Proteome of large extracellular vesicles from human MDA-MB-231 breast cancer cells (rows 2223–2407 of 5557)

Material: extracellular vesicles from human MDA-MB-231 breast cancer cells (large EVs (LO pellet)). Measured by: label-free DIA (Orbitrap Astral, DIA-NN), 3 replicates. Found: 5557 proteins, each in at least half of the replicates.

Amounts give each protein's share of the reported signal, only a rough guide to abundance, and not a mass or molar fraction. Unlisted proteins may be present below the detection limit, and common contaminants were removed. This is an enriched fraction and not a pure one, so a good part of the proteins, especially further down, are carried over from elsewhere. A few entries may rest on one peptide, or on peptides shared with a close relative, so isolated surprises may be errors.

2223. DDX5 Probable ATP-dependent RNA helicase DDX5: 41 ppm, annotated in: nucleus and nucleolus
2224. OXSR1 Serine/threonine-protein kinase OSR1: 41 ppm, annotated in: cytoplasm
2225. CDC23 Cell division cycle protein 23 homolog: 41 ppm
2226. LMBRD1 Lysosomal cobalamin transport escort protein LMBD1: 41 ppm, annotated in: endoplasmic reticulum and lysosome
2227. MET Hepatocyte growth factor receptor: 41 ppm, annotated in: membrane and secreted
2228. NDUFB6 NADH dehydrogenase [ubiquinone] 1 beta subcomplex subunit 6: 41 ppm, annotated in: mitochondrion
2229. PPP1CB Serine/threonine-protein phosphatase PP1-beta catalytic subunit: 41 ppm, annotated in: cytoplasm and nucleus
2230. PRPF19 Pre-mRNA-processing factor 19: 41 ppm, annotated in: nucleus and nucleoplasm
2231. DDX21 Nucleolar RNA helicase 2: 41 ppm, annotated in: nucleus and nucleolus
2232. MRPS23 Small ribosomal subunit protein mS23: 41 ppm, annotated in: mitochondrion
2233. SLC22A3 Solute carrier family 22 member 3: 41 ppm, annotated in: cell membrane and apical cell membrane
2234. PPP1R2 Protein phosphatase inhibitor 2: 41 ppm
2235. SLC25A44 Solute carrier family 25 member 44: 41 ppm, annotated in: mitochondrion
2236. SNTB2 Beta-2-syntrophin: 41 ppm, annotated in: membrane and cytoplasmic vesicle
2237. MON2 Protein MON2 homolog: 41 ppm, annotated in: early endosome membrane
2238. ITPR2 Inositol 1,4,5-trisphosphate-gated calcium channel ITPR2: 41 ppm, annotated in: endoplasmic reticulum and cytoplasmic vesicle
2239. PPT1 Palmitoyl-protein thioesterase 1: 41 ppm, annotated in: lysosome and secreted
2240. COA7 Cytochrome c oxidase assembly factor 7: 41 ppm, annotated in: mitochondrion
2241. DRG2 Developmentally-regulated GTP-binding protein 2: 41 ppm, annotated in: nucleus and cytoplasm
2242. RABGGTB Geranylgeranyl transferase type-2 subunit beta: 41 ppm
2243. PGP Glycerol-3-phosphate phosphatase: 41 ppm
2244. TWF2 Twinfilin-2: 41 ppm, annotated in: cytoplasm and cytoskeleton
2245. HFM1 Probable ATP-dependent DNA helicase HFM1: 41 ppm
2246. BIN1 Myc box-dependent-interacting protein 1: 41 ppm, annotated in: nucleus and cytoplasm
2247. MRPS10 Small ribosomal subunit protein uS10m: 41 ppm, annotated in: mitochondrion
2248. PFAS Phosphoribosylformylglycinamidine synthase: 41 ppm, annotated in: cytoplasm
2249. HTATIP2 Protein HTATIP2: 41 ppm, annotated in: cytoplasm
2250. HNRNPAB Heterogeneous nuclear ribonucleoprotein A/B: 41 ppm, annotated in: nucleus and cytoplasm
2251. ADGRF5 Adhesion G protein-coupled receptor F5: 41 ppm, annotated in: cell membrane
2252. EPS8L2 Epidermal growth factor receptor kinase substrate 8-like protein 2: 40 ppm, annotated in: cytoplasm and cell projection
2253. CPNE2 Copine-2: 40 ppm, annotated in: cytoplasm and nucleus
2254. MRPL15 Large ribosomal subunit protein uL15m: 40 ppm, annotated in: mitochondrion
2255. ANKFY1 Rabankyrin-5: 40 ppm, annotated in: cytoplasm and endosome membrane
2256. GCN1 Stalled ribosome sensor GCN1: 40 ppm, annotated in: cytoplasm
2257. CUL5 Cullin-5: 40 ppm, annotated in: nucleus
2258. TIPRL TIP41-like protein: 40 ppm, annotated in: cytoplasm
2259. ELMO2 Engulfment and cell motility protein 2: 40 ppm, annotated in: cytoplasm and cytosol
2260. ZNF207 BUB3-interacting and GLEBS motif-containing protein ZNF207: 40 ppm, annotated in: nucleus and chromosome
2261. WASHC4 WASH complex subunit 4: 40 ppm, annotated in: early endosome
2262. P4HA2 Prolyl 4-hydroxylase subunit alpha-2: 40 ppm, annotated in: endoplasmic reticulum
2263. TANC2 Protein TANC2: 40 ppm, annotated in: cell projection and dendritic spine
2264. ETFB Electron transfer flavoprotein subunit beta: 40 ppm, annotated in: mitochondrion
2265. SH3BGRL Adapter SH3BGRL: 40 ppm, annotated in: cytoplasm and cytosol
2266. RFC5 Replication factor C subunit 5: 40 ppm, annotated in: nucleus
2267. ACY1 Aminoacylase-1: 40 ppm, annotated in: cytoplasm
2268. ADD3 Gamma-adducin: 40 ppm, annotated in: cytoplasm and cytoskeleton
2269. GGA1 ADP-ribosylation factor-binding protein GGA1: 40 ppm, annotated in: Golgi and endosome membrane
2270. ADAMTS15 A disintegrin and metalloproteinase with thrombospondin motifs 15: 40 ppm, annotated in: secreted and extracellular space
2271. OSBP Oxysterol-binding protein 1: 40 ppm, annotated in: cytoplasm and cytosol
2272. BCKDHA 2-oxoisovalerate dehydrogenase subunit alpha, mitochondrial: 40 ppm, annotated in: mitochondrion
2273. RGS12 Regulator of G-protein signaling 12: 40 ppm, annotated in: nucleus and cytoplasm
2274. CANT1 Soluble calcium-activated nucleotidase 1: 40 ppm, annotated in: endoplasmic reticulum and Golgi
2275. SCRN1 Secernin-1: 40 ppm, annotated in: cytoplasm
2276. HSPA4L Heat shock 70 kDa protein 4L: 40 ppm, annotated in: cytoplasm and nucleus
2277. TIMM8A Mitochondrial import inner membrane translocase subunit Tim8 A: 40 ppm, annotated in: mitochondrion
2278. HSPBP1 Hsp70-binding protein 1: 40 ppm
2279. CLPX ATP-dependent clpX-like chaperone, mitochondrial: 40 ppm, annotated in: mitochondrion
2280. CD9 CD9 antigen: 40 ppm, annotated in: cell membrane and membrane
2281. NISCH Nischarin: 40 ppm, annotated in: cell membrane and cytoplasm
2282. CCDC90B Coiled-coil domain-containing protein 90B, mitochondrial: 39 ppm, annotated in: mitochondrion
2283. IVD Isovaleryl-CoA dehydrogenase, mitochondrial: 39 ppm, annotated in: mitochondrion
2284. ALG12 Dol-P-Man:Man(7)GlcNAc(2)-PP-Dol alpha-1,6-mannosyltransferase: 39 ppm, annotated in: endoplasmic reticulum
2285. POGLUT1 Protein O-glucosyltransferase 1: 39 ppm, annotated in: endoplasmic reticulum
2286. COL6A1 Collagen alpha-1(VI) chain: 39 ppm, annotated in: secreted and extracellular space
2287. F8A1 40-kDa huntingtin-associated protein: 39 ppm, annotated in: cytoplasm and nucleus
2288. NUP88 Nuclear pore complex protein Nup88: 39 ppm, annotated in: nucleus and nuclear pore complex
2289. BAG3 BAG family molecular chaperone regulator 3: 39 ppm, annotated in: nucleus and cytoplasm
2290. SPINT2 Kunitz-type protease inhibitor 2: 39 ppm, annotated in: cell membrane and cytoplasm
2291. EPM2AIP1 EPM2A-interacting protein 1: 39 ppm, seen in 2 of 3, annotated in: endoplasmic reticulum
2292. EPHB4 Ephrin type-B receptor 4: 39 ppm, annotated in: cell membrane
2293. COPS8 COP9 signalosome complex subunit 8: 39 ppm, annotated in: cytoplasm and nucleus
2294. DEK Protein DEK: 39 ppm, annotated in: nucleus
2295. PLXNA2 Plexin-A2: 39 ppm, annotated in: cell membrane
2296. NDUFA10 NADH dehydrogenase [ubiquinone] 1 alpha subcomplex subunit 10, mitochondrial: 39 ppm, annotated in: mitochondrion
2297. PTPRK Receptor-type tyrosine-protein phosphatase kappa: 39 ppm, annotated in: cell junction and adherens junction
2298. AGPS Alkyldihydroxyacetonephosphate synthase, peroxisomal: 39 ppm, annotated in: peroxisome
2299. MYG1 MYG1 exonuclease: 39 ppm, annotated in: nucleus and nucleoplasm
2300. SMPD1 Sphingomyelin phosphodiesterase: 39 ppm, annotated in: lysosome and lipid droplet
2301. ILKAP Integrin-linked kinase-associated serine/threonine phosphatase 2C: 39 ppm, annotated in: cytoplasm
2302. PFDN6 Prefoldin subunit 6: 39 ppm
2303. SLC39A8 Metal cation symporter ZIP8: 39 ppm, annotated in: cell membrane and lysosome
2304. PARP4 Protein mono-ADP-ribosyltransferase PARP4: 39 ppm, annotated in: cytoplasm and nucleus
2305. SLC38A7 Sodium-coupled neutral amino acid transporter 7: 39 ppm, annotated in: lysosome and cell projection
2306. ABCF1 ATP-binding cassette sub-family F member 1: 39 ppm, annotated in: cytoplasm and nucleus
2307. HNRNPUL2 Heterogeneous nuclear ribonucleoprotein U-like protein 2: 39 ppm, annotated in: nucleus
2308. ATPAF2 ATP synthase mitochondrial F1 complex assembly factor 2: 39 ppm, annotated in: mitochondrion
2309. CCDC127 Coiled-coil domain-containing protein 127: 39 ppm
2310. TIMM10 Mitochondrial import inner membrane translocase subunit Tim10: 39 ppm, annotated in: mitochondrion
2311. LPCAT2 Lysophosphatidylcholine acyltransferase 2: 39 ppm, annotated in: endoplasmic reticulum and Golgi
2312. WASF2 Actin-binding protein WASF2: 39 ppm, annotated in: cytoplasm and cytoskeleton
2313. AHCYL1 S-adenosylhomocysteine hydrolase-like protein 1: 38 ppm, annotated in: endoplasmic reticulum and cytoplasm
2314. SHCBP1 SHC SH2 domain-binding protein 1: 38 ppm, annotated in: midbody and cytoplasm
2315. TRIT1 tRNA dimethylallyltransferase: 38 ppm, annotated in: mitochondrion and cytoplasm
2316. RPAP3 RNA polymerase II-associated protein 3: 38 ppm
2317. DPP9 Dipeptidyl peptidase 9: 38 ppm, annotated in: cytoplasm and cytosol
2318. SLPI Antileukoproteinase: 38 ppm, annotated in: secreted
2319. EVI2B Protein EVI2B: 38 ppm, annotated in: membrane
2320. CLPP ATP-dependent Clp protease proteolytic subunit, mitochondrial: 38 ppm, annotated in: mitochondrion
2321. MARS2 Methionine--tRNA ligase, mitochondrial: 38 ppm, annotated in: mitochondrion
2322. IDI1 Isopentenyl-diphosphate Delta-isomerase 1: 38 ppm, annotated in: peroxisome
2323. FBP2 Fructose-1,6-bisphosphatase isozyme 2: 38 ppm, seen in 2 of 3, annotated in: cell junction and cytoplasm
2324. MACROH2A2 Core histone macro-H2A.2: 38 ppm, annotated in: nucleus and chromosome
2325. SELENBP1 Methanethiol oxidase: 38 ppm, annotated in: nucleus and cytoplasm
2326. SLC25A25 Mitochondrial adenyl nucleotide antiporter SLC25A25: 38 ppm, annotated in: mitochondrion
2327. FAM120A Constitutive coactivator of PPAR-gamma-like protein 1: 38 ppm, annotated in: cytoplasm and cell membrane
2328. EDF1 Endothelial differentiation-related factor 1: 38 ppm, annotated in: cytoplasm and nucleus
2329. MRPL45 Large ribosomal subunit protein mL45: 38 ppm, annotated in: mitochondrion
2330. PHYHIP Phytanoyl-CoA hydroxylase-interacting protein: 38 ppm
2331. ESAM Endothelial cell-selective adhesion molecule: 38 ppm, annotated in: cell junction and adherens junction
2332. DPP7 Dipeptidyl peptidase 2: 38 ppm, annotated in: lysosome and cytoplasmic vesicle
2333. EXOC7 Exocyst complex component 7: 38 ppm, annotated in: cytoplasm and cytosol
2334. TMEM258 Dolichyl-diphosphooligosaccharide--protein glycosyltransferase subunit TMEM258: 38 ppm, annotated in: membrane and endoplasmic reticulum
2335. NDUFB2 NADH dehydrogenase [ubiquinone] 1 beta subcomplex subunit 2, mitochondrial: 38 ppm, annotated in: mitochondrion
2336. PPP1R12A Protein phosphatase 1 regulatory subunit 12A: 38 ppm, annotated in: cytoplasm and cytoskeleton
2337. INSR Insulin receptor: 38 ppm, annotated in: cell membrane and late endosome
2338. MYOM1 Myomesin-1: 38 ppm, annotated in: cytoplasm and myofibril
2339. RUFY1 RUN and FYVE domain-containing protein 1: 38 ppm, annotated in: early endosome membrane
2340. LHFPL6 LHFPL tetraspan subfamily member 6 protein: 38 ppm, annotated in: membrane
2341. DTYMK Thymidylate kinase: 38 ppm
2342. TSNAX Translin-associated protein X: 38 ppm, annotated in: cytoplasm and perinuclear region
2343. MLKL Mixed lineage kinase domain-like protein: 38 ppm, annotated in: cytoplasm and cell membrane
2344. RNF170 E3 ubiquitin-protein ligase RNF170: 38 ppm, annotated in: endoplasmic reticulum
2345. TLN2 Talin-2: 38 ppm, annotated in: cytoplasm and cell junction
2346. CTSB Cathepsin B: 38 ppm, annotated in: lysosome and melanosome
2347. SRP9 Signal recognition particle 9 kDa protein: 38 ppm, annotated in: cytoplasm
2348. TIMP3 Metalloproteinase inhibitor 3: 38 ppm, annotated in: secreted and extracellular space
2349. RAB11FIP5 Rab11 family-interacting protein 5: 37 ppm, seen in 2 of 3, annotated in: cytoplasm and recycling endosome membrane
2350. CARS2 Probable cysteine--tRNA ligase, mitochondrial: 37 ppm, annotated in: mitochondrion
2351. PCK2 Phosphoenolpyruvate carboxykinase [GTP], mitochondrial: 37 ppm, annotated in: mitochondrion
2352. DTD1 D-aminoacyl-tRNA deacylase 1: 37 ppm, annotated in: nucleus and cytoplasm
2353. SLC35B3 Adenosine 3'-phospho 5'-phosphosulfate transporter 2: 37 ppm, annotated in: Golgi
2354. BAIAP2 BAR/IMD domain-containing adapter protein 2: 37 ppm, annotated in: cytoplasm and membrane
2355. PSMB8 Proteasome subunit beta type-8: 37 ppm, annotated in: cytoplasm and nucleus
2356. TMEM121B Transmembrane protein 121B: 37 ppm
2357. COL8A1 Collagen alpha-1(VIII) chain: 37 ppm, annotated in: secreted and extracellular space
2358. VTI1B Vesicle transport through interaction with t-SNAREs homolog 1B: 37 ppm, annotated in: early endosome membrane and late endosome membrane
2359. DCTD Deoxycytidylate deaminase: 37 ppm
2360. ANKRD50 Ankyrin repeat domain-containing protein 50: 37 ppm, annotated in: endosome
2361. CD40 Tumor necrosis factor receptor superfamily member 5: 37 ppm, annotated in: cell membrane and secreted
2362. RMND1 Required for meiotic nuclear division protein 1 homolog: 37 ppm, annotated in: mitochondrion
2363. SLC12A7 Solute carrier family 12 member 7: 37 ppm, annotated in: cell membrane
2364. NEDD8 Ubiquitin-like protein NEDD8: 37 ppm, annotated in: nucleus
2365. NSF Vesicle-fusing ATPase: 37 ppm, annotated in: cytoplasm
2366. ABHD14A Protein ABHD14A: 37 ppm, annotated in: cytoplasm and membrane
2367. TK1 Thymidine kinase, cytosolic: 37 ppm, annotated in: cytoplasm
2368. ACBD3 Golgi resident protein GCP60: 37 ppm, annotated in: Golgi and mitochondrion
2369. ELFN2 Protein phosphatase 1 regulatory subunit 29: 37 ppm, annotated in: membrane
2370. RBBP4 Histone-binding protein RBBP4: 37 ppm, annotated in: nucleus and chromosome
2371. NEK7 Serine/threonine-protein kinase Nek7: 37 ppm, annotated in: nucleus and cytoplasm
2372. NDUFA12 NADH dehydrogenase [ubiquinone] 1 alpha subcomplex subunit 12: 37 ppm, annotated in: mitochondrion
2373. TMED2 Transmembrane emp24 domain-containing protein 2: 37 ppm, annotated in: cytoplasmic vesicle membrane and cytoplasmic vesicle
2374. ST3GAL4 CMP-N-acetylneuraminate-beta-galactosamide-alpha-2,3-sialyltransferase 4: 37 ppm, annotated in: Golgi and secreted
2375. GPC3 Glypican-3: 37 ppm, annotated in: cell membrane
2376. TTK Dual specificity protein kinase TTK: 37 ppm, seen in 2 of 3
2377. RPL21 Large ribosomal subunit protein eL21: 37 ppm, annotated in: cytoplasm and cytosol
2378. PDLIM1 PDZ and LIM domain protein 1: 37 ppm, annotated in: cytoplasm and cytoskeleton
2379. GCLC Glutamate--cysteine ligase catalytic subunit: 37 ppm
2380. TST Thiosulfate sulfurtransferase: 37 ppm, annotated in: mitochondrion
2381. LRBA Lipopolysaccharide-responsive and beige-like anchor protein: 37 ppm, annotated in: cell membrane and endoplasmic reticulum
2382. NAT14 Probable N-acetyltransferase 14: 37 ppm, annotated in: membrane
2383. CAMK2D Calcium/calmodulin-dependent protein kinase type II subunit delta: 37 ppm, annotated in: cell membrane and sarcolemma
2384. ECSIT Evolutionarily conserved signaling intermediate in Toll pathway, mitochondrial: 37 ppm, annotated in: cytoplasm and nucleus
2385. PSMG1 Proteasome assembly chaperone 1: 37 ppm, annotated in: cytoplasm and endoplasmic reticulum
2386. AZGP1 Zinc-alpha-2-glycoprotein: 37 ppm, annotated in: secreted
2387. DRG1 Developmentally-regulated GTP-binding protein 1: 37 ppm, annotated in: nucleus and cytoplasm
2388. ARL2 ADP-ribosylation factor-like protein 2: 37 ppm, annotated in: mitochondrion and cytoplasm
2389. STAT1 Signal transducer and activator of transcription 1-alpha/beta: 36 ppm, annotated in: cytoplasm and nucleus
2390. CKB Creatine kinase B-type: 36 ppm, annotated in: cytoplasm and cytosol
2391. PTPN11 Tyrosine-protein phosphatase non-receptor type 11: 36 ppm, annotated in: cytoplasm and nucleus
2392. SLC20A2 Sodium-dependent phosphate transporter 2: 36 ppm, annotated in: cell membrane and apical cell membrane
2393. PBXIP1 Pre-B-cell leukemia transcription factor-interacting protein 1: 36 ppm, annotated in: cytoplasm and cytoskeleton
2394. ARIH2 E3 ubiquitin-protein ligase ARIH2: 36 ppm, annotated in: nucleus and cytoplasm
2395. MAPRE2 Microtubule-associated protein RP/EB family member 2: 36 ppm, annotated in: cytoplasm and cytoskeleton
2396. EFEMP1 EGF-containing fibulin-like extracellular matrix protein 1: 36 ppm, annotated in: secreted and extracellular space
2397. NAGLU Alpha-N-acetylglucosaminidase: 36 ppm, annotated in: lysosome
2398. GTF2A2 Transcription initiation factor IIA subunit 2: 36 ppm, annotated in: nucleus
2399. MCM5 DNA replication licensing factor MCM5: 36 ppm, annotated in: nucleus and chromosome
2400. ZDHHC5 Palmitoyltransferase ZDHHC5: 36 ppm, annotated in: cell membrane and synapse
2401. SEC23A Protein transport protein Sec23A: 36 ppm, annotated in: cytoplasmic vesicle and copii-coated vesicle membrane
2402. FUS RNA-binding protein FUS: 36 ppm, annotated in: nucleus
2403. SRRT Serrate RNA effector molecule homolog: 36 ppm, annotated in: nucleus and nucleoplasm
2404. COQ4 Ubiquinone biosynthesis protein COQ4 homolog, mitochondrial: 36 ppm, annotated in: mitochondrion
2405. CNPY4 Protein canopy homolog 4: 36 ppm, annotated in: secreted
2406. PRPF6 Pre-mRNA-processing factor 6: 36 ppm, annotated in: nucleus and nucleoplasm
2407. PHLDB1 Pleckstrin homology-like domain family B member 1: 36 ppm